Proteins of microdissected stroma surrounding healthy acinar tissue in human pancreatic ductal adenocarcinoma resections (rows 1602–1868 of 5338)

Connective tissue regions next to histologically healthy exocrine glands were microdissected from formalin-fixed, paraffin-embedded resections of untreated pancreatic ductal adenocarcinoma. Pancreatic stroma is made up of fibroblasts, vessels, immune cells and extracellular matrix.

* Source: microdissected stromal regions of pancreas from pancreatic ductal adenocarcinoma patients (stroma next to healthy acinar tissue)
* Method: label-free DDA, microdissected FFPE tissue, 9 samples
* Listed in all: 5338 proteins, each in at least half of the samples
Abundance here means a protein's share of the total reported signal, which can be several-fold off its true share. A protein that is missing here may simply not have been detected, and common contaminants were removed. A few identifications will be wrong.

1602. DCC-interacting protein 13-alpha (APPL1) | 47 ppm
1603. Glutamine amidotransferase-like class 1 domain-containing protein 3B, mitochondrial (GATD3B) | 47 ppm
1604. RNA-binding protein FXR1 (FXR1) | 47 ppm
1605. Golgi-associated plant pathogenesis-related protein 1 (GLIPR2) | 47 ppm
1606. Plexin domain-containing protein 2 (PLXDC2) | 47 ppm
1607. DNA replication licensing factor MCM4 (MCM4) | 47 ppm
1608. Small ribosomal subunit protein eS27 (RPS27) | 47 ppm
1609. Serpin A12 (SERPINA12) | 47 ppm
1610. Calcium-binding protein 39 (CAB39) | 46 ppm
1611. Dual specificity protein phosphatase 23 (DUSP23) | 46 ppm
1612. ATP-binding cassette sub-family C member 6 (ABCC6) | 46 ppm, detected in 8 of 9
1613. Antiviral innate immune response receptor RIG-I (RIGI) | 46 ppm
1614. Sigma intracellular receptor 2 (TMEM97) | 46 ppm
1615. Rho GTPase-activating protein 12 (ARHGAP12) | 46 ppm
1616. Cathepsin S (CTSS) | 46 ppm
1617. Proteasome subunit beta type-6 (PSMB6) | 46 ppm
1618. S-methyl-5'-thioadenosine phosphorylase (MTAP) | 46 ppm
1619. Interferon-induced GTP-binding protein Mx1 (MX1) | 46 ppm
1620. Protein DOP1B (DOP1B) | 46 ppm
1621. Mitochondrial carrier homolog 2 (MTCH2) | 46 ppm
1622. Bcl-2-associated transcription factor 1 (BCLAF1) | 46 ppm
1623. Death-inducer obliterator 1 (DIDO1) | 46 ppm
1624. Engulfment and cell motility protein 2 (ELMO2) | 46 ppm
1625. Phosphopantothenate--cysteine ligase (PPCS) | 46 ppm
1626. Desmoglein-2 (DSG2) | 46 ppm
1627. Echinoderm microtubule-associated protein-like 5 (EML5) | 46 ppm
1628. Afadin (AFDN) | 46 ppm
1629. Haloacid dehalogenase-like hydrolase domain-containing protein 3 (HDHD3) | 46 ppm
1630. Transmembrane emp24 domain-containing protein 2 (TMED2) | 46 ppm
1631. Sec1 family domain-containing protein 1 (SCFD1) | 46 ppm
1632. Protein arginine N-methyltransferase 5 (PRMT5) | 46 ppm
1633. Flotillin-2 (FLOT2) | 46 ppm
1634. Syntaxin-7 (STX7) | 45 ppm
1635. Dolichyl-diphosphooligosaccharide--protein glycosyltransferase subunit DAD1 (DAD1) | 45 ppm
1636. Barrier-to-autointegration factor (BANF1) | 45 ppm
1637. UDP-glucose 4-epimerase (GALE) | 45 ppm
1638. Kinesin-like protein KIF2A (KIF2A) | 45 ppm
1639. Very-long-chain 3-oxoacyl-CoA reductase (HSD17B12) | 45 ppm
1640. Prostaglandin E synthase 3 (PTGES3) | 45 ppm
1641. D-beta-hydroxybutyrate dehydrogenase, mitochondrial (BDH1) | 45 ppm, detected in 8 of 9
1642. Sperm-associated antigen 1 (SPAG1) | 45 ppm, detected in 6 of 9
1643. SEC23-interacting protein (SEC23IP) | 45 ppm
1644. Protein phosphatase 1 regulatory subunit 12A (PPP1R12A) | 45 ppm
1645. Non-selective voltage-gated ion channel VDAC2 (VDAC2) | 45 ppm
1646. Ornithine aminotransferase, mitochondrial (OAT) | 45 ppm
1647. Solute carrier family 12 member 9 (SLC12A9) | 45 ppm, detected in 7 of 9
1648. 1,4-alpha-glucan-branching enzyme (GBE1) | 45 ppm
1649. Ras-related protein Rab-3D (RAB3D) | 45 ppm
1650. Protein FAM83E (FAM83E) | 45 ppm
1651. Serine-threonine kinase receptor-associated protein (STRAP) | 45 ppm
1652. Zinc finger CCCH-type antiviral protein 1 (ZC3HAV1) | 45 ppm
1653. Prolyl 3-hydroxylase 1 (P3H1) | 45 ppm
1654. Sorting nexin-18 (SNX18) | 45 ppm
1655. Serpin B5 (SERPINB5) | 45 ppm
1656. Protein NipSnap homolog 2 (NIPSNAP2) | 45 ppm
1657. Ubiquitin carboxyl-terminal hydrolase isozyme L5 (UCHL5) | 45 ppm
1658. Neurobeachin-like protein 2 (NBEAL2) | 45 ppm
1659. Dehydrogenase/reductase SDR family member 7 (DHRS7) | 45 ppm
1660. ATPase family AAA domain-containing protein 3A (ATAD3A) | 44 ppm
1661. Aminopeptidase N (ANPEP) | 44 ppm
1662. Oligoribonuclease, mitochondrial (REXO2) | 44 ppm
1663. Carboxypeptidase D (CPD) | 44 ppm
1664. Ubiquitin-like FUBI-ribosomal protein eS30 fusion protein (FAU) | 44 ppm, detected in 8 of 9
1665. Ras-related protein Rab-1B (RAB1B) | 44 ppm
1666. Lysosomal protective protein (CTSA) | 44 ppm
1667. Protein RCC2 (RCC2) | 44 ppm
1668. Glutathione peroxidase 2 (GPX2) | 44 ppm
1669. Fer-1-like protein 6 (FER1L6) | 44 ppm
1670. Omega-amidase NIT2 (NIT2) | 44 ppm
1671. Unconventional myosin-Vc (MYO5C) | 44 ppm
1672. Aminoacylase-1 (ACY1) | 44 ppm
1673. SUN domain-containing protein 2 (SUN2) | 44 ppm
1674. Peptidyl-prolyl cis-trans isomerase-like 1 (PPIL1) | 44 ppm
1675. Phenylalanine--tRNA ligase alpha subunit (FARSA) | 44 ppm
1676. Dystroglycan 1 (DAG1) | 44 ppm
1677. Long-chain-fatty-acid--CoA ligase 5 (ACSL5) | 44 ppm
1678. Very-long-chain enoyl-CoA reductase (TECR) | 44 ppm
1679. Thioredoxin domain-containing protein 17 (TXNDC17) | 44 ppm
1680. Serine/arginine-rich splicing factor 11 (SRSF11) | 44 ppm
1681. Regulator of microtubule dynamics protein 3 (RMDN3) | 44 ppm
1682. Transcription factor p65 (RELA) | 44 ppm
1683. Polyunsaturated fatty acid 5-lipoxygenase (ALOX5) | 44 ppm
1684. Electron transfer flavoprotein-ubiquinone oxidoreductase, mitochondrial (ETFDH) | 44 ppm
1685. Phosphatidylinositol transfer protein alpha isoform (PITPNA) | 44 ppm
1686. DnaJ homolog subfamily B member 1 (DNAJB1) | 43 ppm
1687. Hsp90 co-chaperone Cdc37 (CDC37) | 43 ppm
1688. Syntaxin-binding protein 2 (STXBP2) | 43 ppm
1689. Mitogen-activated protein kinase 9 (MAPK9) | 43 ppm
1690. Transmembrane emp24 domain-containing protein 7 (TMED7) | 43 ppm
1691. Calpastatin (CAST) | 43 ppm
1692. Sorting nexin-5 (SNX5) | 43 ppm
1693. GTPase IMAP family member 4 (GIMAP4) | 43 ppm
1694. Enoyl-CoA delta isomerase 2 (ECI2) | 43 ppm
1695. Pyrroline-5-carboxylate reductase 1, mitochondrial (PYCR1) | 43 ppm
1696. Serine/threonine-protein phosphatase 2A 56 kDa regulatory subunit alpha isoform (PPP2R5A) | 43 ppm
1697. Translocating chain-associated membrane protein 1 (TRAM1) | 43 ppm
1698. Zinc finger protein 185 (ZNF185) | 43 ppm
1699. Spliceosome associated factor 3, U4/U6 recycling protein (SART3) | 43 ppm
1700. Myosin-1 (MYH1) | 43 ppm
1701. Radixin (RDX) | 43 ppm
1702. Ubiquitin-conjugating enzyme E2 D2 (UBE2D2) | 43 ppm
1703. Immunoglobulin kappa variable 1D-39 (IGKV1D-39) | 43 ppm
1704. Small ribosomal subunit protein uS12 (RPS23) | 43 ppm
1705. Signal peptidase complex subunit 3 (SPCS3) | 43 ppm
1706. Translation initiation factor eIF2B subunit alpha (EIF2B1) | 43 ppm
1707. Glycogenin-1 (GYG1) | 43 ppm
1708. RUN and FYVE domain-containing protein 1 (RUFY1) | 42 ppm
1709. Mitochondrial disaggregase (CLPB) | 42 ppm
1710. Actin-related protein 2/3 complex subunit 1A (ARPC1A) | 42 ppm
1711. Heme-binding protein 1 (HEBP1) | 42 ppm
1712. DnaJ homolog subfamily C member 3 (DNAJC3) | 42 ppm
1713. Ras-related protein Rab-27B (RAB27B) | 42 ppm
1714. Solute carrier family 38 member 10 (SLC38A10) | 42 ppm, detected in 8 of 9
1715. YTH domain-containing family protein 2 (YTHDF2) | 42 ppm
1716. Small ubiquitin-related modifier 2 (SUMO2) | 42 ppm
1717. Tight junction protein ZO-3 (TJP3) | 42 ppm
1718. Ladinin-1 (LAD1) | 42 ppm
1719. Polypeptide N-acetylgalactosaminyltransferase 5 (GALNT5) | 42 ppm
1720. 3-hydroxyisobutyrate dehydrogenase, mitochondrial (HIBADH) | 42 ppm
1721. Lysosomal acid glucosylceramidase (GBA1) | 42 ppm
1722. Cytoplasmic dynein 1 light intermediate chain 2 (DYNC1LI2) | 42 ppm
1723. Perilipin-4 (PLIN4) | 42 ppm, detected in 8 of 9
1724. Vacuolar protein sorting-associated protein 29 (VPS29) | 41 ppm
1725. Transcriptional repressor CTCF (CTCF) | 41 ppm, detected in 8 of 9
1726. N-acylneuraminate cytidylyltransferase (CMAS) | 41 ppm
1727. Nucleobindin-2 (NUCB2) | 41 ppm
1728. TOM1-like protein 2 (TOM1L2) | 41 ppm
1729. Sulfotransferase 1A4 (SULT1A4) | 41 ppm
1730. Transmembrane protein 87B (TMEM87B) | 41 ppm, detected in 8 of 9
1731. Cell cycle and apoptosis regulator protein 2 (CCAR2) | 41 ppm
1732. Monocyte differentiation antigen CD14 (CD14) | 41 ppm
1733. Inverted formin-2 (INF2) | 41 ppm
1734. Elongin-B (ELOB) | 41 ppm
1735. Protein canopy homolog 2 (CNPY2) | 41 ppm
1736. Galactose mutarotase (GALM) | 41 ppm
1737. AP-1 complex subunit gamma-1 (AP1G1) | 41 ppm
1738. Serine/threonine-protein phosphatase 2A catalytic subunit beta isoform (PPP2CB) | 41 ppm
1739. Plakophilin-2 (PKP2) | 41 ppm
1740. SPARC (SPARC) | 41 ppm
1741. Guanidinoacetate N-methyltransferase (GAMT) | 41 ppm
1742. Transmembrane anterior posterior transformation protein 1 homolog (TAPT1) | 41 ppm
1743. Pseudouridylate synthase TRUB1 (TRUB1) | 41 ppm, detected in 8 of 9
1744. Guanine nucleotide-binding protein-like 1 (GNL1) | 41 ppm
1745. Synaptosomal-associated protein 29 (SNAP29) | 41 ppm
1746. LanC-like protein 2 (LANCL2) | 40 ppm
1747. Platelet-activating factor acetylhydrolase IB subunit alpha2 (PAFAH1B2) | 40 ppm
1748. Double-strand break repair protein MRE11 (MRE11) | 40 ppm
1749. Histamine N-methyltransferase (HNMT) | 40 ppm
1750. Golgi integral membrane protein 4 (GOLIM4) | 40 ppm
1751. Nephronectin (NPNT) | 40 ppm
1752. Endoplasmic reticulum-Golgi intermediate compartment protein 1 (ERGIC1) | 40 ppm
1753. Receptor tyrosine-protein kinase erbB-2 (ERBB2) | 40 ppm
1754. Histidine ammonia-lyase (HAL) | 40 ppm
1755. TBC1 domain family member 4 (TBC1D4) | 40 ppm
1756. Putative endoplasmin-like protein (HSP90B2P) | 40 ppm, detected in 8 of 9
1757. Rho guanine nucleotide exchange factor 2 (ARHGEF2) | 40 ppm
1758. Myosin phosphatase Rho-interacting protein (MPRIP) | 40 ppm
1759. High mobility group protein HMG-I/HMG-Y (HMGA1) | 40 ppm
1760. Nuclear pore membrane glycoprotein 210 (NUP210) | 40 ppm
1761. Casein kinase II subunit alpha (CSNK2A1) | 40 ppm
1762. Ras-related protein Ral-B (RALB) | 40 ppm
1763. FACT complex subunit SPT16 (SUPT16H) | 40 ppm
1764. Protein mago nashi homolog (MAGOH) | 40 ppm
1765. 5-hydroxymethyl-dUMP N-hydrolase (DNPH1) | 40 ppm
1766. Transforming growth factor beta-1-induced transcript 1 protein (TGFB1I1) | 40 ppm
1767. 3-ketoacyl-CoA thiolase, peroxisomal (ACAA1) | 39 ppm
1768. Sorting nexin-9 (SNX9) | 39 ppm
1769. Protein phosphatase 1 regulatory subunit 12B (PPP1R12B) | 39 ppm
1770. RNA-binding protein FUS (FUS) | 39 ppm
1771. Diablo IAP-binding mitochondrial protein (DIABLO) | 39 ppm
1772. Persulfide dioxygenase ETHE1, mitochondrial (ETHE1) | 39 ppm
1773. Bleomycin hydrolase (BLMH) | 39 ppm
1774. Delta(14)-sterol reductase LBR (LBR) | 39 ppm
1775. Nuclear migration protein nudC (NUDC) | 39 ppm
1776. E3 ubiquitin-protein ligase synoviolin (SYVN1) | 39 ppm
1777. Glutaminase kidney isoform, mitochondrial (GLS) | 39 ppm
1778. Immunoglobulin heavy variable 3-30 (IGHV3-30) | 39 ppm
1779. Hydroxysteroid dehydrogenase-like protein 2 (HSDL2) | 39 ppm
1780. Brain acid soluble protein 1 (BASP1) | 39 ppm
1781. Catechol O-methyltransferase (COMT) | 39 ppm
1782. cGMP-dependent protein kinase 1 (PRKG1) | 39 ppm
1783. Ras-related protein Rab-25 (RAB25) | 39 ppm
1784. Quinone oxidoreductase PIG3 (TP53I3) | 39 ppm
1785. Probable ATP-dependent RNA helicase DDX23 (DDX23) | 39 ppm
1786. Pleckstrin homology-like domain family B member 1 (PHLDB1) | 39 ppm
1787. Rap1 GTPase-GDP dissociation stimulator 1 (RAP1GDS1) | 39 ppm
1788. Nascent polypeptide-associated complex subunit alpha (NACA) | 38 ppm
1789. Serine/threonine-protein phosphatase 2A 55 kDa regulatory subunit B alpha isoform (PPP2R2A) | 38 ppm
1790. Retinoic acid-induced protein 3 (GPRC5A) | 38 ppm
1791. Histone-arginine methyltransferase CARM1 (CARM1) | 38 ppm
1792. Conserved oligomeric Golgi complex subunit 5 (COG5) | 38 ppm
1793. Proto-oncogene tyrosine-protein kinase Src (SRC) | 38 ppm
1794. Carboxypeptidase Q (CPQ) | 38 ppm, detected in 8 of 9
1795. Glucose 1,6-bisphosphate synthase (PGM2L1) | 38 ppm
1796. Protein transport protein Sec61 subunit beta (SEC61B) | 38 ppm
1797. Clustered mitochondria protein homolog (CLUH) | 38 ppm
1798. Signal peptidase complex subunit 1 (SPCS1) | 38 ppm
1799. Protein Hook homolog 1 (HOOK1) | 38 ppm
1800. N-acetylgalactosamine kinase (GALK2) | 38 ppm
1801. Gamma-glutamylcyclotransferase (GGCT) | 38 ppm
1802. Rab3 GTPase-activating protein non-catalytic subunit (RAB3GAP2) | 38 ppm
1803. A-kinase anchor protein 9 (AKAP9) | 38 ppm
1804. Dehydrogenase/reductase SDR family member 7B (DHRS7B) | 38 ppm
1805. Ubiquitin-conjugating enzyme E2 variant 1 (UBE2V1) | 38 ppm
1806. Calcium homeostasis endoplasmic reticulum protein (CHERP) | 38 ppm
1807. Eukaryotic translation initiation factor 5 (EIF5) | 38 ppm
1808. Secernin-1 (SCRN1) | 38 ppm
1809. Nucleosome assembly protein 1-like 1 (NAP1L1) | 38 ppm, detected in 7 of 9
1810. Dual specificity protein phosphatase 3 (DUSP3) | 38 ppm
1811. Pyrroline-5-carboxylate reductase 2 (PYCR2) | 38 ppm
1812. Transmembrane emp24 domain-containing protein 5 (TMED5) | 38 ppm
1813. DNA topoisomerase 2-beta (TOP2B) | 38 ppm
1814. Heat shock-related 70 kDa protein 2 (HSPA2) | 38 ppm
1815. Complement C2 (C2) | 38 ppm
1816. Angiogenin (ANG) | 37 ppm
1817. Thioredoxin-like protein 1 (TXNL1) | 37 ppm
1818. AP-3 complex subunit mu-1 (AP3M1) | 37 ppm
1819. TBC1 domain family member 2B (TBC1D2B) | 37 ppm
1820. Ras-related GTP-binding protein A (RRAGA) | 37 ppm
1821. Serine/arginine-rich splicing factor 3 (SRSF3) | 37 ppm
1822. Mitochondrial glutamate carrier 1 (SLC25A22) | 37 ppm
1823. N-acylethanolamine-hydrolyzing acid amidase (NAAA) | 37 ppm
1824. Arf-GAP with Rho-GAP domain, ANK repeat and PH domain-containing protein 1 (ARAP1) | 37 ppm
1825. LEM domain-containing protein 2 (LEMD2) | 37 ppm
1826. BAR/IMD domain-containing adapter protein 2-like 1 (BAIAP2L1) | 37 ppm
1827. Antiviral innate immune response effector IFIT1 (IFIT1) | 37 ppm
1828. Chaperone Ric-8A (RIC8A) | 37 ppm
1829. Cdc42-interacting protein 4 (TRIP10) | 37 ppm
1830. Serine/arginine-rich splicing factor 10 (SRSF10) | 37 ppm
1831. Rho-associated protein kinase 2 (ROCK2) | 37 ppm
1832. Ethylmalonyl-CoA decarboxylase (ECHDC1) | 37 ppm
1833. Esterase OVCA2 (OVCA2) | 37 ppm, detected in 7 of 9
1834. Sterile alpha motif domain-containing protein 9 (SAMD9) | 37 ppm
1835. Insulin-like growth factor-binding protein 7 (IGFBP7) | 37 ppm
1836. Integrin alpha-2 (ITGA2) | 37 ppm
1837. Nck-associated protein 1-like (NCKAP1L) | 37 ppm
1838. Plasma membrane ascorbate-dependent reductase CYBRD1 (CYBRD1) | 37 ppm
1839. Pyridoxine-5'-phosphate oxidase (PNPO) | 37 ppm
1840. Procollagen-lysine,2-oxoglutarate 5-dioxygenase 1 (PLOD1) | 37 ppm
1841. Frizzled-5 (FZD5) | 37 ppm
1842. TRIO and F-actin-binding protein (TRIOBP) | 37 ppm
1843. NAD-dependent malic enzyme, mitochondrial (ME2) | 37 ppm
1844. Structural maintenance of chromosomes protein 1A (SMC1A) | 37 ppm
1845. Bifunctional coenzyme A synthase (COASY) | 36 ppm
1846. Serine/threonine-protein kinase 3 (STK3) | 36 ppm
1847. Retinol dehydrogenase 11 (RDH11) | 36 ppm
1848. Fibromodulin (FMOD) | 36 ppm
1849. Proteolipid protein 2 (PLP2) | 36 ppm, detected in 8 of 9
1850. Small nuclear ribonucleoprotein G (SNRPG) | 36 ppm
1851. Ribose-phosphate pyrophosphokinase 2 (PRPS2) | 36 ppm
1852. Signal transducer and activator of transcription 2 (STAT2) | 36 ppm
1853. Interferon-induced, double-stranded RNA-activated protein kinase (EIF2AK2) | 36 ppm
1854. Probable ATP-dependent RNA helicase DDX60 (DDX60) | 36 ppm
1855. Beta-galactosidase (GLB1) | 36 ppm
1856. Eukaryotic translation initiation factor 3 subunit G (EIF3G) | 36 ppm
1857. Double-strand-break repair protein rad21 homolog (RAD21) | 36 ppm
1858. Band 4.1-like protein 1 (EPB41L1) | 36 ppm
1859. Epidermal growth factor receptor substrate 15-like 1 (EPS15L1) | 36 ppm
1860. Peroxidasin homolog (PXDN) | 36 ppm
1861. Eukaryotic peptide chain release factor subunit 1 (ETF1) | 36 ppm
1862. Ras-related C3 botulinum toxin substrate 2 (RAC2) | 36 ppm
1863. Ubiquitin-ribosomal protein eL40 fusion protein (UBA52) | 36 ppm, detected in 8 of 9
1864. Thimet oligopeptidase (THOP1) | 36 ppm
1865. Kinesin light chain 1 (KLC1) | 36 ppm
1866. Shootin-1 (SHTN1) | 36 ppm
1867. GRB2-associated-binding protein 1 (GAB1) | 36 ppm, detected in 8 of 9
1868. Trypsin-3 (PRSS3) | 35 ppm